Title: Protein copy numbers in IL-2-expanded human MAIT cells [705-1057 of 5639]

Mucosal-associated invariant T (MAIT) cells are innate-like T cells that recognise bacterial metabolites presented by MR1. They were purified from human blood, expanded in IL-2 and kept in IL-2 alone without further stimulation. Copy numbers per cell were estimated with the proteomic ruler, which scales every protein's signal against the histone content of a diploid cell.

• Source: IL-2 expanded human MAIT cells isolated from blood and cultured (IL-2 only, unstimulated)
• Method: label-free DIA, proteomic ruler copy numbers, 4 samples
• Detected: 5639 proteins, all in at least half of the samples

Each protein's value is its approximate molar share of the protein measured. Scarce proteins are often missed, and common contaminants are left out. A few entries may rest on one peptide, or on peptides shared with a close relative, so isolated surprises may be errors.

• DDB1	130 ppm
• PSMC1	130 ppm
• SUPT16H	130 ppm
• EIF3M	130 ppm
• ARCN1	130 ppm
• PSMC4	130 ppm
• SSRP1	130 ppm
• GRB2	130 ppm
• OGDH	130 ppm
• PSMD12	130 ppm
• VAPA	130 ppm
• LYPLA1	130 ppm
• GNB1	130 ppm
• EIF2S2	130 ppm
• SEC61A1	130 ppm
• CAND1	130 ppm
• SH3BGRL	130 ppm
• RPS27A	130 ppm
• ACOT7	130 ppm
• BSG	130 ppm
• TBCA	130 ppm
• MYO1F	130 ppm
• NDUFS3	130 ppm
• IMMT	130 ppm
• LRRC59	120 ppm
• TBCB	120 ppm
• HNRNPUL1	120 ppm
• UBE2D1	120 ppm
• MLEC	120 ppm
• CAPG	120 ppm
• SAP18	120 ppm
• ELMO1	120 ppm
• ATP6V1G1	120 ppm
• ALDH9A1	120 ppm
• MAPK1	120 ppm
• CCAR2	120 ppm
• WIPF1	120 ppm
• EIF4H	120 ppm
• RPS27	120 ppm
• DDX6	120 ppm
• ACADM	120 ppm
• RTCB	120 ppm
• LSM8	120 ppm
• PTPRCAP	120 ppm
• COPB1	120 ppm
• SAR1A	120 ppm
• NDUFA12	120 ppm
• ARHGAP1	120 ppm
• NUDT5	120 ppm
• PTPN7	120 ppm
• DCK	120 ppm
• EML4	120 ppm
• PPIF	120 ppm
• NDUFS5	120 ppm
• TXNDC17	120 ppm
• SF3B1	120 ppm
• TMOD3	120 ppm
• TBC1D10C	120 ppm
• CMPK1	120 ppm
• HNRNPDL	120 ppm
• WAS	120 ppm
• STRAP	120 ppm
• NDUFA13	120 ppm
• SH3BP1	120 ppm
• HLA-DRA	120 ppm
• KIF2A	120 ppm
• NUTF2	120 ppm
• SEPTIN6	120 ppm
• TRAPPC12	120 ppm
• SEC61G	120 ppm
• NEK7	120 ppm
• TARDBP	110 ppm
• PGM1	110 ppm
• RPA2	110 ppm
• LSM4	110 ppm
• PUF60	110 ppm
• CRKL	110 ppm
• PDCD10	110 ppm
• UBE2M	110 ppm
• KARS1	110 ppm
• NAPA	110 ppm
• LUC7L2	110 ppm
• SLC2A3	110 ppm
• DDX1	110 ppm
• UQCR10	110 ppm
• MESD	110 ppm
• OAS3	110 ppm
• MBNL1	110 ppm
• RAB6A	110 ppm
• SDHB	110 ppm
• HEXB	110 ppm
• ERH	110 ppm
• TSPO	110 ppm
• NDUFA9	110 ppm
• CPNE3	110 ppm
• PAK1IP1	110 ppm
• CD48	110 ppm
• GATD3	110 ppm
• SPIN1	110 ppm
• DNAJC8	110 ppm
• GLS	110 ppm
• SFXN3	110 ppm
• PDCD6	110 ppm
• ATP2A3	110 ppm
• PRPF8	110 ppm
• PYHIN1	110 ppm
• CNPY2	110 ppm
• UQCRQ	110 ppm
• TOMM40	110 ppm
• PAFAH1B1	110 ppm
• TMEM43	110 ppm
• OLA1	110 ppm
• UGP2	110 ppm
• LMAN1	110 ppm
• PABPN1	110 ppm
• ACLY	110 ppm
• CAPN1	110 ppm
• EXOC8	110 ppm
• PSIP1	110 ppm
• PYCARD	110 ppm
• DNAJB11	110 ppm
• AARS1	110 ppm
• EIF3A	110 ppm
• RAB21	110 ppm
• CYBC1	110 ppm
• ACAT2	110 ppm
• PSMD4	110 ppm
• ELP4	110 ppm
• BACC1	110 ppm
• TFAM	110 ppm
• PMVK	100 ppm
• COPG1	100 ppm
• AGK	100 ppm
• NNT	100 ppm
• SLC25A24	100 ppm
• RBM3	100 ppm
• PPP6C	100 ppm
• RTN4	100 ppm
• TCEA1	100 ppm
• RAB2B	100 ppm
• NDUFA8	100 ppm
• AHSA1	100 ppm
• DIAPH1	100 ppm
• FASN	100 ppm
• HM13	100 ppm
• USP14	100 ppm
• AHNAK	100 ppm
• NDUFB4	100 ppm
• DDX39B	100 ppm
• EIF3B	100 ppm
• GGH	100 ppm
• PSMD1	100 ppm
• ENSA	100 ppm
• BUD31	100 ppm
• DEF6	100 ppm
• FAM3C	100 ppm
• REEP5	100 ppm
• NDUFB9	100 ppm
• SF3B6	100 ppm
• UBA2	100 ppm
• TMED9	100 ppm
• ATP6V1A	100 ppm
• PCNP	100 ppm
• EPRS1	100 ppm
• PIN1	99 ppm
• RPLP1	99 ppm
• NUP210	99 ppm
• FTL	99 ppm
• GMPS	99 ppm
• PLPBP	98 ppm
• NARS1	98 ppm
• DTYMK	98 ppm
• TMA7	98 ppm
• OTUB1	98 ppm
• ATAD3A	98 ppm
• NDUFB10	98 ppm
• TMEM33	97 ppm
• DYNLL1	97 ppm
• CSRP1	97 ppm
• CD3D	97 ppm
• CIRBP	97 ppm
• OCIAD2	97 ppm
• TXNDC12	97 ppm
• EIF1AX	97 ppm
• SSR1	97 ppm
• SLC25A1	97 ppm
• MCTS1	96 ppm
• HNRNPLL	96 ppm
• G3BP1	96 ppm
• EIF1	96 ppm
• RCC1	96 ppm
• XPO1	96 ppm
• RANGAP1	96 ppm
• RARS1	96 ppm
• DNAJA1	96 ppm
• ATP6V1B2	96 ppm
• HSPA4	95 ppm
• SLFN5	95 ppm
• IL16	95 ppm
• HSD17B12	95 ppm
• WDR82	95 ppm
• DNAJA2	95 ppm
• EIF3H	95 ppm
• DPM1	95 ppm
• TGFB1	94 ppm
• ST13	94 ppm
• ERP44	94 ppm
• LAMP1	94 ppm
• TUBB2A	94 ppm
• PSMD7	94 ppm
• RAB35	94 ppm
• SPCS1	94 ppm
• SNRNP70	94 ppm
• PSMD14	94 ppm
• ARF5	93 ppm
• SACM1L	93 ppm
• SNRNP200	93 ppm
• CAT	93 ppm
• GZMB	93 ppm
• SRPRB	93 ppm
• GART	93 ppm
• UPP1	93 ppm
• NDUFS6	93 ppm
• NASP	92 ppm
• DDX21	92 ppm
• MAPK3	92 ppm
• RFC5	92 ppm
• SNRNP40	92 ppm
• MTHFD2	92 ppm
• CSE1L	91 ppm
• ADA	91 ppm
• EWSR1	91 ppm
• NHP2	91 ppm
• USP5	91 ppm
• EIF3D	91 ppm
• ISG15	91 ppm
• RNF213	91 ppm
• ITPA	90 ppm
• HSPH1	90 ppm
• ATL2	90 ppm
• PSMD8	90 ppm
• CPNE1	90 ppm
• CHCHD3	90 ppm
• SEC13	89 ppm
• SRSF9	89 ppm
• SDF2L1	89 ppm
• AP1B1	89 ppm
• EMD	89 ppm
• CPPED1	89 ppm
• ELOC	89 ppm
• KLRB1	89 ppm
• RPL26	89 ppm
• TMED2	88 ppm
• RPL39	88 ppm
• NDUFA11	88 ppm
• FDXR	88 ppm
• SF3B2	88 ppm
• HPCAL1	88 ppm
• STOM	88 ppm
• RPS6KA3	87 ppm
• PPIH	87 ppm
• TXNL1	87 ppm
• SPTBN1	87 ppm
• RSL1D1	87 ppm
• RAVER1	86 ppm
• PGRMC2	86 ppm
• PAXX	86 ppm
• ACTL6A	86 ppm
• FAH	86 ppm
• ANXA4	86 ppm
• DLAT	86 ppm
• HARS1	86 ppm
• CHMP4B	85 ppm
• GLOD4	85 ppm
• DNAJC9	85 ppm
• NRAS	85 ppm
• VPS4B	85 ppm
• STK26	85 ppm
• EIF3F	85 ppm
• FKBP3	85 ppm
• NDUFV1	85 ppm
• PSAT1	84 ppm
• CDV3	84 ppm
• API5	84 ppm
• GOT1	84 ppm
• ABHD14B	84 ppm
• BTF3	84 ppm
• PAFAH1B2	84 ppm
• ABCE1	84 ppm
• HMOX2	83 ppm
• PLEKHF1	83 ppm
• ARHGAP45	83 ppm
• TMED4	83 ppm
• RNPS1	83 ppm
• DDX19B	82 ppm
• ADRM1	82 ppm
• PIP4K2A	82 ppm
• PLEK	82 ppm
• CISD1	82 ppm
• GET3	82 ppm
• ACAP1	81 ppm
• EIF3C	81 ppm
• NAA50	81 ppm
• DCXR	81 ppm
• DKC1	81 ppm
• NOP10	81 ppm
• NUP93	81 ppm
• NDUFV2	81 ppm
• QARS1	81 ppm
• HNRNPH2	81 ppm
• H1-1	80 ppm
• CGGBP1	80 ppm
• PSMD5	80 ppm
• CTBP1	80 ppm
• INPP5D	80 ppm
• SF1	80 ppm
• GSPT1	80 ppm
• HIGD1A	80 ppm
• LONP1	79 ppm
• SF3A1	79 ppm
• SNX3	79 ppm
• ARRB2	79 ppm
• CDK1	79 ppm
• MOB3A	79 ppm
• CD70	79 ppm
• IQGAP2	79 ppm
• NUDC	79 ppm
• RER1	79 ppm
• RFC2	78 ppm
• SH3KBP1	78 ppm
• GBP2	78 ppm
• NDUFA2	78 ppm
• LYPLA2	78 ppm
• SHMT1	78 ppm
• FNBP1	78 ppm
• ABHD10	78 ppm
• DERL1	78 ppm
• DYNC1H1	77 ppm
• HSPB1	77 ppm
• RCSD1	77 ppm
• NSUN2	77 ppm
• DPP3	77 ppm
• DCTN2	77 ppm
• DOCK2	77 ppm
• TOP1	77 ppm
• PCK2	76 ppm
• ATP2B4	76 ppm
• VKORC1	76 ppm
• FKBP4	76 ppm
• AHCYL1	76 ppm
• ATL3	76 ppm
• DSTN	76 ppm
• OAS2	76 ppm